Title: Arhgap11a (Rho GTPase-activating protein 11A), Mus musculus [Q80Y19]

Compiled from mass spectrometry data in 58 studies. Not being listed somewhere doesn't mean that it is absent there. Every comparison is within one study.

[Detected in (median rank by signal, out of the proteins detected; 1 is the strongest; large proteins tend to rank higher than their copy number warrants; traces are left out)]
- Hepa 1-6 cells — no. 1600 of 7800 (1 study)
- IMG microglial cells — no. 2600 of 8300 (1 study)
- T-cell blasts — no. 2000 of 4100 (1 study)
- Th17 cells — no. 3000 of 6000 (1 study)
- cytotoxic T cells — no. 3200 of 6800 (3 studies, 3000 to 3900)
- immortalized bone marrow-derived macrophages — no. 2900 of 4900 (1 study)
- microglia — no. 3500 of 7400 (1 study)
- MII oocytes — no. 3000 of 5200 (2 studies, 2700 to 3300)
- NIH-3T3 cells — no. 3400 of 5700 (1 study)
- MutuDC cells — no. 3600 of 6400 (1 study)
- lung adenocarcinoma cells — no. 3500 of 5500 (1 study)
- blood progenitor cells — no. 4300 of 8300 (1 study)
- embryonic stem cells — no. 3700 of 5800 (4 studies, 350 to 4900)
- Th2 cells — no. 4200 of 7200 (2 studies, 4100 to 4400)
- lymph node T cells — no. 4300 of 7000 (1 study)
- CD8+ T cells — no. 4400 of 7300 (4 studies, 3300 to 5100)
- γδT17 cells — no. 4200 of 6100 (1 study)
- thymus — no. 4800 of 7900 (2 studies, 4600 to 5100)
- embryonic fibroblasts — no. 5000 of 8200 (3 studies, 3700 to 5600)
- T cells — no. 5000 of 7400 (1 study)
- bone marrow-derived macrophages — no. 5100 of 7800 (1 study)
- hepatoma cells — no. 5400 of 8600 (1 study)
- spinal cord macrophages — no. 5500 of 8400 (1 study)

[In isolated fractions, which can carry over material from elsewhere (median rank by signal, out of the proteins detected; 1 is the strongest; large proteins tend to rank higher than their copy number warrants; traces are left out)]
- embryonic stem cells, mitotic chromosomes — no. 400 of 3100 (1 study)

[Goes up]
- B cells purified from lymph nodes of adult C57BL/6 mice; anti-CD40 (40 h) vs naive: quantified only in CD40 (n=3)
- B cells purified from lymph nodes of adult C57BL/6 mice; anti-CD40 + IL-4 (40 h) vs naive: quantified only in CD40 + IL-4 (n=3)
- B cells purified from lymph nodes of adult C57BL/6 mice; anti-IgM (40 h) vs naive: quantified only in IgM (n=3)
- B cells purified from lymph nodes of adult C57BL/6 mice; anti-IgM + anti-CD40 (40 h) vs naive: quantified only in IgM + CD40 (n=3); this study has 2 more such comparisons
- activated OT-1 CD8 T cells expanded in culture from mouse lymph nodes, fixed and sorted by cell cycle phase; late G1 (high phospho-Rb) vs G0/early G1 (low phospho-Rb): 2.3x (n=3)
- activated OT-1 CD8 T cells expanded in culture from mouse lymph nodes, fixed and sorted by cell cycle phase; S phase vs late G1 phase: 2.6x (n=3)
- activated OT-1 CD8 T cells expanded in culture from mouse lymph nodes, fixed and sorted by cell cycle phase; G2 and M phase vs late G1 phase: 3.5x (n=3)
- CD8+ T cells from wild-type mice; CD3/CD28 stimulation for 48 h vs not stimulated, Foxk1 knockout: quantified only in KO 48 h (n=4)
- EpCAM+ colonic epithelial cells sorted from distal colon of C57BL/6 mice; CRM12 C. rodentium-attached cells (6 dpi) vs uninfected: 1.4x (n=3)
- cultured early preimplantation embryos of mice; MG132 (9 h) vs untreated (9 h): 4.9x (n=2)
- immortalized mouse macrophages with CRISPR MARCKS knockout; LPS (24 h) vs untreated, in MARCKS knockout cells: 3.2x (n=3)
- intestinal epithelial cells isolated from the colon of mice; wild-type Citrobacter rodentium infection vs uninfected: 1.5x (n=2)
- murine T cells; hypoxia vs normoxia, wild type: 1.7x (n=4)

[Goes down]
- splenic B cells from Cd23-cre mice activated for 24 h on CD40L-expressing feeder cells with IL-4; Eif4a1 knockout vs wild type: 8.3x (n=3)
- splenic CD23+ B cells from mice, purified and stimulated in vitro; TLR9 ligand added vs none, in wild-type B cells stimulated with anti-IgM and anti-CD40: 1.5x (n=4)
- splenic CD23+ B cells from mice, purified and stimulated in vitro; TLR9 ligand added vs none, in Rock1 knockout B cells stimulated with anti-IgM and anti-CD40: 1.7x (n=4)
- EpCAM+ colonic epithelial cells sorted from distal colon of C57BL/6 mice; C. rodentium-attached vs non-attached cells, wild-type infection at 6 dpi: 1.5x (n=3)
- EpCAM+ colonic epithelial cells sorted from distal colon of C57BL/6 mice; C. rodentium-attached vs non-attached cells, CRM12 infection at 6 dpi: 1.4x (n=3)
- mouse embryonic stem cell-derived gastruloids; 48 h vs 0 h: 2x (n=3)
- mouse embryonic stem cell-derived gastruloids; 96 h vs 0 h: 1.7x (n=3)
- mouse embryonic stem cell-derived gastruloids; 120 h vs 0 h: 1.9x (n=3)
- cultured primary mouse mast cells; IgE and IL-4 vs untreated: 1.9x (n=4)
- cultured primary mouse mast cells; IL-4 and IL-33 vs untreated: 1.8x (n=4)
- cultured primary mouse mast cells; IgE, IL-4 and IL-33 vs untreated: 2.5x (n=4)
- MutuDC dendritic cell line from mouse; CpG vs mock: 1.9x (n=3)

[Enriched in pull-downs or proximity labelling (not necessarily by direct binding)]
- anti-HA pull-downs from mouse B3 pre-B cells; HA-IKZF1 wild-type pull-down vs control cells pull-down: quantified only in IKZF1 wild type (n=3)
- streptavidin pull-downs of EdU-labelled DNA-bound proteins from murine polyomavirus-infected C57 mouse embryonic fibroblasts; EdU pulse-chase (2 h) vs DMSO control with 2 h chase: quantified only in Chase EdU (n=5)
- streptavidin pull-downs of nuclear lysates from mouse embryonic stem cells expressing BASU-tagged constructs; CBX1 reader-BASU pull-down vs nuclear BASU alone: 5.1x (n=4)
- streptavidin pull-downs of nuclear lysates from mouse embryonic stem cells expressing BASU-tagged constructs; CBX7 reader-BASU pull-down vs nuclear BASU alone: 4.2x (n=4)
- streptavidin pull-downs after antibody-targeted ProtA-Turbo biotinylation in mouse embryonic stem cells; H3K9me3-targeted ProtA-Turbo vs IgG-targeted control, in Suv39h wild-type cells: 2.6x (n=2)
- streptavidin pull-downs of biotinylated proteins from S-phase synchronized mouse NIH3T3 cells; MCM2-TurboID pull-down vs control: quantified only in MCM2 (n=2)
- streptavidin pull-downs of biotinylated proteins from S-phase synchronized mouse NIH3T3 cells; POLE3-TurboID pull-down vs control: quantified only in POLE3 (n=2)
- streptavidin pull-downs of biotinylated proteins from S-phase synchronized mouse NIH3T3 cells; POLE4-TurboID pull-down vs control: quantified only in POLE4 (n=2)

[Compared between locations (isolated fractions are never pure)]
- mouse neural stem cells; nucleus vs whole cell input: 1.8x higher (n=4)

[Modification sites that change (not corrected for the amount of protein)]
- S284 phosphorylation (Q80Y19): mouse Ba/F3 pro-B cells expressing JAK2; ruxolitinib and EPO vs EPO alone, wild-type JAK2: 2.3x lower (n=4)
- S284 phosphorylation (Q80Y19): Erk1-knockout, Erk2-null mouse embryonic stem cells expressing analogue-sensitive Erk2 Q103A and inducible cRAF-ErT2; 4OHT induction of cRAF-ErT2 (2 h) vs non-induced, both with DMSO: 1.5x higher (n=3)
- S481 phosphorylation (Q80Y19): mouse embryonic stem cells grown in SILAC medium; etoposide (0.5 µM, 4 h) vs untreated: 4.9x lower (n=2)
- S545 phosphorylation (Q80Y19): mouse Ba/F3 pro-B cells expressing JAK2 V617F; Ybx1 shRNA knockdown vs non-targeting shRNA: 1.5x higher (n=4)
- S655 phosphorylation (Q80Y19): mouse embryonic stem cells (E14TG2a) differentiated towards epiblast-like cells; 72 h of epiblast-like cell induction vs untreated: 1.9x higher (n=4)
- S655 phosphorylation (Q80Y19): mouse NIH3T3 cell clones stably expressing human Erk1; day 3 vs day 1 after plating, wild-type Erk1: 3.1x lower (n=3)
- S655 phosphorylation (Q80Y19): mouse NIH3T3 cell clones stably expressing human Erk1; day 3 vs day 1 after plating, Erk1 R84H: 2.2x lower (n=3)
- S655 phosphorylation (Q80Y19): mouse NIH3T3 cell clones stably expressing human Erk1; day 3 vs day 1 after plating, Erk1 R84S: 2.1x lower (n=3)
- S659 phosphorylation (Q80Y19): mouse NIH3T3 cell clones stably expressing human Erk1; day 3 vs day 1 after plating, wild-type Erk1: 3x lower (n=3)
- S708 phosphorylation (Q80Y19): mouse Ba/F3 pro-B cells expressing JAK2; JAK2 V617F vs wild-type JAK2, both untreated: 1.6x higher (n=4)
- S708 phosphorylation (Q80Y19): mouse Ba/F3 pro-B cells expressing JAK2; EPO vs untreated, wild-type JAK2: 1.8x higher (n=4)
- S708 phosphorylation (Q80Y19): mouse Ba/F3 cells expressing FLT3-ITD with the insertion in the juxtamembrane domain; quizartinib (24 h) vs untreated: 2.1x lower (n=4)
- S758 phosphorylation (Q80Y19): Erk1-knockout, Erk2-null mouse embryonic stem cells expressing analogue-sensitive Erk2 Q103A and inducible cRAF-ErT2; 4OHT induction of cRAF-ErT2 (2 h) vs non-induced, both with DMSO: 1.5x higher (n=3)
- S840 phosphorylation (Q80Y19): mouse embryonic stem cells grown in SILAC medium; etoposide (0.5 µM, 4 h) vs untreated: 9.6x lower (n=2)
- S847 phosphorylation (Q80Y19): mouse embryonic stem cells grown in SILAC medium; etoposide (0.5 µM, 4 h) vs untreated: 3.5x higher (n=2)
- T322 phosphorylation (UID130057): mouse IB10 embryonic stem cells; 1 Gy X-rays vs unirradiated, 0.5 h after irradiation: 1.6x lower (n=6)